Homo sapiens GNB1L – Guanine nucleotide-binding protein subunit beta-like protein 1

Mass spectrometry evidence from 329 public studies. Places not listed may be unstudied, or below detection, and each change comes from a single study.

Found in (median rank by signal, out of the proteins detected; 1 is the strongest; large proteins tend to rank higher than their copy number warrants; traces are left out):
H460 cells — rank 1300 of 6500 (1 study)
LS174T cells — rank 1500 of 6000 (1 study)
HFFF-TERT fibroblasts (Homo sapiens with Human betaherpesvirus 5) — rank 1900 of 7800 (1 study)
colorectal cancer organoids — rank 1800 of 6400 (1 study)
HT-29 cells — rank 2200 of 8300 (4 studies, 1300 to 5200)
Merkel cell carcinoma xenograft tumor (Homo sapiens with Mus musculus) — rank 2600 of 11000 (1 study)
K562 cells — rank 2000 of 6000 (22 studies, middle half 1500 to 2400)
PSN1 cells — rank 2500 of 8900 (1 study)
Huh7 cells (Homo sapiens with Poliovirus) — rank 1200 of 1800 (1 study)
HEK293 Flp-In cells — rank 2800 of 8400 (1 study)
skin fibroblasts — rank 2700 of 7300 (2 studies, 2100 to 3300)
jejunal enteroids — rank 2600 of 6700 (1 study)
SK-MEL-28 cells — rank 3400 of 11000 (1 study)
Burkitt lymphoma tumor — rank 2300 of 4900 (1 study)
skeletal muscle — rank 2300 of 5100 (1 study)
HEK293T cells — rank 2600 of 6300 (25 studies, middle half 2100 to 3300)
Flp-In 293 cells — rank 2900 of 7700 (1 study)
HEK293A cells — rank 2200 of 4400 (1 study)
CA1 region of hippocampus — rank 2400 of 5300 (1 study)
SW620 cells — rank 2700 of 6800 (3 studies, 2400 to 2900)
MDA-MB-231-LM2 cells — rank 2500 of 5600 (1 study)
K029A cells — rank 2700 of 6600 (1 study)
A673 cells — rank 2700 of 6300 (1 study)
MM.1S cells — rank 2800 of 6900 (4 studies, 1900 to 3500)
LS180 cells — rank 3600 of 11000 (1 study)
temporal cortex — rank 2600 of 5300 (1 study)
SUP-T1 cells — rank 2000 of 3100 (1 study)
lymphoma cell lines — rank 3400 of 9100 (1 study)
glioblastoma cells — rank 3400 of 8700 (2 studies)
SK-BR-3 cells — rank 2800 of 5600 (1 study)
1321N1 cells — rank 3900 of 11000 (1 study)
HaCaT cells — rank 2800 of 5800 (5 studies, 1200 to 3800)
HaCaT cells (Homo sapiens with Human alphaherpesvirus 1) — rank 2900 of 5800 (1 study)
cancer-associated fibroblasts — rank 3100 of 6700 (2 studies, 2100 to 4100)
Huh7 cells — rank 3600 of 9000 (4 studies, 3200 to 3900)
HFFF2 cells (Homo sapiens with Human betaherpesvirus 5) — rank 3200 of 6800 (1 study)
SUM159PT cells — rank 3000 of 6000 (2 studies, 2800 to 3200)
Hs 578T cells — rank 2800 of 5500 (1 study)
foreskin fibroblasts — rank 3300 of 7200 (1 study)
osteosarcoma cells — rank 3200 of 7100 (1 study)
P12-ICHIKAWA cells — rank 2200 of 3300 (1 study)
mesangial cells — rank 3200 of 6800 (1 study)
NCI-H660 cells — rank 3800 of 9500 (1 study)
HMy2.C1R cells — rank 3500 of 7700 (1 study)
MOLT-4 cells — rank 3000 of 5600 (2 studies, 2700 to 3200)
Ramos cells — rank 3200 of 6600 (3 studies, 2300 to 4200)
MDA-MB-231 cells — rank 3300 of 6600 (9 studies, middle half 2700 to 4300)
SNU-C5 cells (Homo sapiens with Escherichia coli) — rank 3800 of 9100 (1 study)
hippocampus — rank 2900 of 5300 (1 study)
MDA-MB-468 cells — rank 3700 of 8200 (2 studies, 3000 to 4300)
HEK293 cells — rank 3400 of 7100 (26 studies, middle half 2800 to 4000)
MEG-01 cells — rank 3500 of 7300 (2 studies, 3200 to 3800)
MKL-1 cells (Homo sapiens with Merkel cell polyomavirus) — rank 2600 of 3900 (1 study)
giant cell tumor of bone cells — rank 3400 of 7000 (1 study)
RC-K8 cells — rank 3700 of 7800 (1 study)
OPM-2 cells — rank 3700 of 8100 (1 study)
A549-hACE2 cells (Homo sapiens with Severe acute respiratory syndrome coronavirus 2) — rank 3400 of 6700 (1 study)
HL-60 cells — rank 2800 of 4600 (2 studies, 2400 to 3200)
fibroblasts (Homo sapiens with human cytomegalovirus) — rank 3400 of 6600 (1 study)
MIA PaCa-2 cells — rank 3300 of 6100 (7 studies, 2500 to 3800)
A431 cells — rank 3700 of 7900 (3 studies, 1900 to 5200)
SCaBER cells — rank 3100 of 5400 (1 study)
OCI-Ly1 cells — rank 3700 of 7900 (1 study)
MFM223 and MDA-MB-231 cells — rank 3500 of 6900 (1 study)
A549-hACE2 cells — rank 3400 of 6700 (1 study)
CCRF-CEM cells — rank 2500 of 3600 (1 study)
SW480 cells — rank 3800 of 8200 (4 studies, 3300 to 5700)
iPSC-derived midbrain dopaminergic neurons — rank 3500 of 6800 (2 studies, 2800 to 4100)
SNU-C5 cells — rank 3800 of 8000 (1 study)
TEX cells — rank 3500 of 6800 (1 study)
fibroblasts (Homo sapiens with Murine respirovirus) — rank 3600 of 7300 (1 study)
trophectoderm-like cells — rank 4000 of 8600 (1 study)
KMS-34 cells — rank 2900 of 4700 (1 study)
JeKo-1 cells — rank 3200 of 5500 (1 study)
LP-1 cells — rank 3900 of 8100 (1 study)
Jurkat cells — rank 3700 of 7100 (10 studies, middle half 3100 to 4000)
T-ALL cells — rank 3800 of 7500 (1 study)
HAP1 cells — rank 3700 of 7200 (7 studies, 2900 to 4100)
NCI-H1975 cells — rank 3900 of 7900 (1 study)
GP2d cells — rank 3500 of 6200 (1 study)
A375 cells — rank 4000 of 8000 (4 studies, 3700 to 5600)
fibroblasts — rank 3700 of 7000 (2 studies)
Ishikawa cells — rank 3700 of 6800 (1 study)
QBI-293 cells — rank 3700 of 7000 (1 study)
medulloblastoma — rank 4100 of 8200 (1 study)
osteoblasts — rank 3800 of 7100 (1 study)
bone marrow mesenchymal stem cells — rank 3800 of 7100 (1 study)
medulloblastoma tumor — rank 4100 of 8300 (1 study)
U1 cells (Homo sapiens with Human immunodeficiency virus 1) — rank 3600 of 6400 (1 study)
BJ-5ta cells — rank 3600 of 6400 (1 study)
OCI-AML3 cells — rank 3000 of 4300 (1 study)
LM2 cells — rank 4000 of 7400 (1 study)
U-937 cells — rank 3700 of 6400 (3 studies, 3600 to 4200)
iPSC-derived endothelial cells — rank 3800 of 6700 (1 study)
cerebral organoids — rank 4100 of 7800 (1 study)
prostate cancer cells — rank 4600 of 9600 (1 study)
A2780 cells — rank 4100 of 7600 (2 studies, 3300 to 4900)
MOLM-13 cells — rank 3800 of 6600 (2 studies, 2500 to 5200)
PC-3 cells — rank 4000 of 7200 (6 studies, 2500 to 4700)
COR-L24 cells — rank 4400 of 8500 (1 study)
breast tumor — rank 3900 of 6700 (1 study)
MCF-7 cells — rank 4200 of 7800 (9 studies, middle half 3400 to 4500)
blood outgrowth endothelial cells — rank 4400 of 8300 (1 study)
lentoid bodies — rank 4500 of 8700 (1 study)
KBM-7 cells — rank 4200 of 7500 (1 study)
CD8+ CAR-T cells — rank 3900 of 6400 (1 study)
neural progenitor cells — rank 4200 of 7500 (2 studies, 3800 to 4600)
MelJuSo cells — rank 4000 of 6700 (1 study)
embryoid bodies — rank 4200 of 7200 (1 study)
BT-549 cells — rank 3800 of 6100 (2 studies, 2800 to 4900)
OE33 cells — rank 3600 of 5500 (1 study)
melanoma cells — rank 4200 of 7400 (1 study)
SK-MEL-2 cells — rank 4000 of 6600 (1 study)
BT-474 cells — rank 3800 of 5800 (4 studies, 3200 to 5500)
pluripotent stem cells — rank 3700 of 5600 (1 study)
induced neurons — rank 4600 of 8700 (2 studies, 4300 to 4900)
SH-SY5Y cells — rank 4400 of 8000 (6 studies, 2300 to 5100)
liver endothelial cells — rank 4600 of 8400 (1 study)
induced pluripotent stem cells — rank 4400 of 7800 (8 studies, middle half 4200 to 4700)
U2OS cells — rank 4300 of 7400 (7 studies, 3700 to 5600)
mesenchymal stem cells — rank 4300 of 7200 (2 studies, 4100 to 4400)
LNCaP AI cells — rank 4100 of 6700 (1 study)
cancer cell lines — rank 4200 of 6900 (2 studies, 3600 to 4800)
A549 cells — rank 4400 of 7500 (13 studies, middle half 4100 to 4600)
cervical squamous cell carcinoma cells — rank 4100 of 6300 (1 study)
HFFF2 cells — rank 4200 of 6700 (1 study)
D283 Med cells — rank 5000 of 9600 (1 study)
MD55A3 cells — rank 4500 of 7700 (1 study)
KM12C cells — rank 4200 of 6800 (1 study)
H441 cells — rank 4500 of 7700 (2 studies, 4400 to 4700)
NALM-6 cells — rank 4700 of 8100 (1 study)
HCT116 cells — rank 4600 of 7800 (7 studies, 3300 to 5800)
LNCaP cells — rank 4200 of 6500 (4 studies, 3900 to 4600)
liver sinusoidal endothelial cells — rank 4300 of 6800 (1 study)
HepG2 cells — rank 4700 of 8200 (7 studies, 2900 to 5300)
RKO cells — rank 4400 of 7000 (3 studies, 3200 to 4600)
prefrontal cortex — rank 4800 of 8500 (1 study)
aortic endothelial cells — rank 4900 of 8600 (1 study)
iPSC-derived cardiomyocytes — rank 4900 of 8600 (2 studies, 3800 to 5900)
placenta barrier model — rank 4400 of 7000 (1 study)
jejunal mucosa — rank 4200 of 6400 (1 study)
A549 cells (Homo sapiens with Simian adenovirus Y25 with Severe acute respiratory syndrome coronavirus 2) — rank 4200 of 6400 (1 study)
skin organoid epidermis — rank 4400 of 7100 (1 study)
colorectal tumor — rank 5300 of 10000 (1 study)
A-498 cells — rank 4600 of 7400 (1 study)
Caco-2 cells — rank 4500 of 7100 (2 studies, 4100 to 4900)
patient-derived tumoroids — rank 4400 of 6600 (1 study)
iPSC-derived neural cells — rank 4900 of 8300 (1 study)
EA.hy926 cells — rank 4800 of 7900 (2 studies, 3600 to 6000)
Ewing sarcoma cells — rank 4700 of 7300 (1 study)
MCF10A cells — rank 4700 of 7200 (3 studies, 2800 to 4700)
AsPC-1 cells — rank 4500 of 6700 (1 study)
mobilized peripheral blood CD34+ cells — rank 5000 of 8300 (1 study)
cardiac endothelial cells — rank 5100 of 8400 (1 study)
MV4-11 cells — rank 4800 of 7400 (3 studies, 3300 to 5000)
lung endothelial cells — rank 5100 of 8500 (1 study)
brain endothelial cells — rank 5100 of 8500 (1 study)
kidney endothelial cells — rank 5100 of 8500 (1 study)
kidney tubular epithelial cells — rank 5400 of 9200 (1 study)
LPS141 cells — rank 4600 of 6600 (1 study)
cultured cancer cells — rank 5200 of 8300 (1 study)
CD34+ hematopoietic stem/progenitor cells — rank 4700 of 7000 (1 study)
Flp-In T-REx 293 cells — rank 5200 of 8300 (1 study)
GAMG cells — rank 4900 of 7400 (1 study)
iPSC-derived neurons — rank 5000 of 7600 (2 studies, 4500 to 5400)
A549 cells (Homo sapiens with Influenza A virus) — rank 4900 of 7300 (2 studies, 3800 to 6000)
glioma stem cells — rank 5300 of 8500 (2 studies, 4300 to 6200)
cholangiocytes — rank 5000 of 7500 (1 study)
293T cells — rank 5000 of 7600 (1 study)
HUVEC — rank 5300 of 8500 (3 studies, 4200 to 5500)
293T cells (Homo sapiens with Severe acute respiratory syndrome coronavirus 2) — rank 5000 of 7600 (1 study)
Caco-2 cells (Homo sapiens with Severe acute respiratory syndrome coronavirus 2) — rank 5000 of 7400 (1 study)
Calu-3 cells (Homo sapiens with Severe acute respiratory syndrome coronavirus 2) — rank 5000 of 7500 (2 studies, 4900 to 5200)
SW1990 cells — rank 4900 of 7000 (1 study)
DLD-1 cells — rank 5600 of 9300 (2 studies, 5200 to 6100)
iPSC-derived dopaminergic neurons — rank 5500 of 8800 (1 study)
T-REx-293 cells — rank 5600 of 8900 (1 study)
Calu-3 cells — rank 5100 of 7400 (2 studies)
leukemic stem/progenitor cells — rank 5300 of 7800 (1 study)
colon organoids — rank 5200 of 7500 (1 study)
ovarian tumor — rank 5700 of 8900 (1 study)
KYSE-270 cells — rank 5500 of 8300 (1 study)
SEM cells — rank 5500 of 8100 (1 study)
endothelial colony forming cells — rank 5500 of 8300 (1 study)
BLM cells — rank 5400 of 7700 (1 study)
PANC-1 cells — rank 5600 of 8400 (3 studies, 4100 to 6000)
embryonic stem cells — rank 5900 of 9300 (2 studies, 5200 to 6600)
SW1463 cells — rank 5800 of 8600 (1 study)
iPSC-derived macrophages — rank 6000 of 9100 (1 study)
head and neck squamous cell carcinoma tumor — rank 6000 of 9200 (1 study)
lung — rank 6200 of 9800 (2 studies, 5500 to 6900)
HT-1080 cells — rank 6100 of 8900 (1 study)

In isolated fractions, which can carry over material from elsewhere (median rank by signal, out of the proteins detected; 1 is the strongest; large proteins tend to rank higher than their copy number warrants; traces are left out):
fibroblasts, cytosol (Homo sapiens with Murine respirovirus) — rank 1800 of 5900 (1 study)

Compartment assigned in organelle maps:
cytosol — HEK293 cells, SGBS adipocytes, SGBS preadipocytes
cytoplasm — liver

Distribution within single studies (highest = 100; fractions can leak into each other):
HCC38 cells 100, HCC1143 cells 92, HCC1419 cells 58, SUM149PT cells 56, down to T47D cells 46
foreskin fibroblasts 100, induced pluripotent stem cells 58, embryoid bodies 57
HT-29 cells 100, induced pluripotent stem cells 23, RKO cells 18
P12-ICHIKAWA cells 100, BE-13 cells 90, MOLT-3 cells 90, MOLT-14 cells 81, down to COG-LL-402h cells 36
COR-L24 cells 100, KYSE-270 cells 36, SU.86.86 cells 17, TT cells 8
HEK293T cells 100, Jurkat cells 75, SK-N-AS cells 48, CAL-33 cells 46
SNU-182 cells 100, Huh7 cells 35, HuH-1 cells 24, HLF cells 22, down to PLC/PRF/5 cells 9
K562 cells 100, A431 cells 38, NCI-H1975 cells 33, Jurkat cells 30, down to SK-MEL-147 cells 6
MIA PaCa-2 cells 100, AsPC-1 cells 28, SW1990 cells 21, HPAC cells 14, down to PANC-1 cells 2
NCI-H1975 cells culture medium 100, NCI-H1437 cells culture medium 43, NCI-H23 cells culture medium 29
fractions of neural stem cells: cytosol 100, whole 86, nucleus 43
K562 cells 100, MOLM-16 cells 18, NOMO-1 cells 16

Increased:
EBV infection (4 days) vs uninfected [primary B cells isolated from human peripheral blood and cultured]: 1.3-fold (n=3)
5 µM FRB44 vs untreated [patient-derived GNS166 glioma stem cells cultured as adherent neural stem cell cultures]: 1.7-fold (n=4)
5 µM FRB56 vs untreated [patient-derived GNS166 glioma stem cells cultured as adherent neural stem cell cultures]: 1.8-fold (n=4)
indisulam (24 h) vs DMSO [human HCT116 cells]: 2.1-fold (n=6)
day 4 vs day 0 of neuronal differentiation [H9 human embryonic stem cells differentiating into induced neurons by NGN2 induction]: 1.4-fold (n=2)
day 8 vs day 0 of neuronal differentiation [H9 human embryonic stem cells differentiating into induced neurons by NGN2 induction]: 1.5-fold (n=2)
day 10 vs day 0 of neuronal differentiation [H9 human embryonic stem cells differentiating into induced neurons by NGN2 induction]: 1.5-fold (n=2)
day 12 vs day 0 of neuronal differentiation [H9 human embryonic stem cells differentiating into induced neurons by NGN2 induction]: 1.5-fold (n=2)
ATP6V1E1 knockdown vs non-targeting control [lysosomes isolated by Lyso-IP from human K562 CRISPRi cells (total lysosomal extract)]: 1.3-fold (n=3)
lymphocyte-rich hepatocellular carcinoma vs adjacent normal tissue [formalin-fixed paraffin-embedded liver tissue from patients with hepatocellular carcinoma]: 2-fold (n=13)
STAU1 knockdown vs control [human RD embryonal rhabdomyosarcoma cells]: 1.7-fold (n=3)
rosiglitazone vs DMSO (8 days) [in vitro differentiated human SGBS adipocytes]: 1.6-fold (n=3)
SW620 vs SW480 cells [human SW620 colorectal adenocarcinoma cells vs human SW480 colorectal adenocarcinoma cells]: 1.4-fold (n=3)
CPSF6 knockdown vs non-silencing control, both at 39 °C [human U-2 OS osteosarcoma cells]: 1.6-fold (n=4)

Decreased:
vemurafenib (24 h) vs untreated [human A375 melanoma cells]: 1.6-fold (n=3)
doxycycline-induced EWSR1-ERG knockdown vs untreated [human CHLA-25 Ewing sarcoma cells with doxycycline-inducible EWSR1-ERG shRNA]: 1.7-fold (n=3)
doxycycline-induced EWSR1-ERG knockdown vs untreated [human EW-3 Ewing sarcoma cells with doxycycline-inducible EWSR1-ERG shRNA]: 1.6-fold (n=3)
gefitinib-resistant HCC827/GR vs parental HCC827 [human HCC827 lung adenocarcinoma cells]: 2-fold (n=3)
COX6B1 knockout vs wild type [human HEK293 cells]: 1.7-fold (n=3)
ATP5F1B knockout vs wild type [human HEK293 cells]: 1.8-fold (n=3)
chronic heat stress 39 °C for 4 days vs 37 °C, wild type [human HEK293T cells]: 1.8-fold (n=3)
simvastatin (25 µM, 48 h) vs vehicle control [human HepG2 cells]: quantified only in control (n=3, technical repeats)
venetoclax-azacitidine resistant subline vs parental [human HL-60 acute myeloid leukemia cells]: 2.8-fold (n=4)
10 µM DUBTAC A1 (48 h) vs DMSO [human Huh7 cells]: 1.6-fold (n=3)
hydrogen peroxide (2 h, lysed 24 h later) vs untreated [proliferative early-passage human IMR90 lung fibroblasts]: 1.5-fold (n=3)
day 60 vs day 5 of maturation, wild type [human iPSC-derived cardiomyocytes]: 3.5-fold (n=3)
day 7 of neuronal differentiation vs undifferentiated iPSCs [human KOLF2.1J iPSCs differentiated into neurons in culture]: 2.8-fold (n=5)
basal-out suspension culture vs Matrigel culture, both in differentiation medium for 6 days [human jejunal enteroids derived from adult stem cells]: 2.7-fold (n=4)
apical-out suspension culture vs Matrigel culture, both in differentiation medium for 6 days [human jejunal enteroids derived from adult stem cells]: 4.1-fold (n=4)
day 15 of differentiation vs day 0, wild type [human LUHMES cells differentiated towards neurons in culture]: 2.2-fold (n=3)
TGF-β1 (10 days) vs untreated [human MCF10A cells]: 1.5-fold (n=2)
palbociclib (7 days) vs DMSO, in serum-containing medium [human MDA-MB-231 breast cancer cells]: 1.4-fold (n=2)
radioresistant vs parental (radiosensitive) [human MDA-MB-231 triple-negative breast cancer cells]: 1.6-fold (n=3)
DOT1L inhibitor plus EZH2 inhibitor vs DMSO [human OCI-Ly18 diffuse large B cell lymphoma cells]: 1.5-fold (n=4)
5 uM brequinar (24 h) vs DMSO [human PaTu-8902 pancreatic cancer cells]: 1.5-fold (n=3)
day 18 vs day 0 of neuronal induction, 2D culture [human ReNcell neural stem cells differentiated into neurons]: 1.7-fold (n=2)
palbociclib 6 days vs 2 days [human RPE1 cells arrested in G1 with palbociclib]: 1.6-fold (n=3)
palbociclib alone (enlarged) vs palbociclib plus Torin1 for 6 days [human RPE1 cells arrested in G1 with palbociclib]: 1.6-fold (n=3)
enlarged cells vs contact-inhibited cells, both in palbociclib for 6 days [human RPE1 cells arrested in G1 with palbociclib]: 1.6-fold (n=3)
CTCF degradation by IAA (48 h) vs untreated [human SEM B-cell acute lymphoblastic leukemia cells carrying an auxin-inducible degron on CTCF]: 1.3-fold (n=3)
retinoic acid then retinoic acid plus TPA in 10% FBS for 6 days vs undifferentiated [human SH-SY5Y neuroblastoma cells]: 1.5-fold (n=3)

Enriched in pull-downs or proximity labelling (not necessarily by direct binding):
HA-Ub-PA probe pull-down vs no-probe control [anti-HA pull-downs of lysate from human BT549 breast cancer cells]: 3-fold (n=2)
GlcNAz labeling vs no GlcNAz [GlcNAz click-chemistry pull-downs from human HEK293T cells]: 4.7-fold (n=3)
NUDT5 Y74F-3xFlag pull-down vs untagged control pull-down [anti-FLAG pull-downs from human HEK293T cells]: 2.2-fold (n=3, technical repeats)
miniTurbo-mCherry-p62 proximity labelling vs mCherry-p62 without miniTurbo [streptavidin pull-downs of biotinylated proteins from human RPE1 cells stably expressing mCherry-p62]: 2-fold (n=4)

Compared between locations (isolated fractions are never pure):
nucleus vs cytosol, resting cells [Homo sapiens CD4+ T cells]: 2.7-fold lower (n=3)
membrane/organelle fraction vs cytosol, resting cells [Homo sapiens CD4+ T cells]: 2.2-fold lower (n=3)
fibroblasts vs iPSCs [Homo sapiens]: 1.7-fold higher (n=3)
HT-29 cells vs iPSCs [Homo sapiens]: 4.5-fold higher (n=3)
nucleus vs whole cell input [human neural stem cells]: 1.8-fold lower (n=4)
nucleus vs cytosol [human neural stem cells]: 2.2-fold lower (n=4)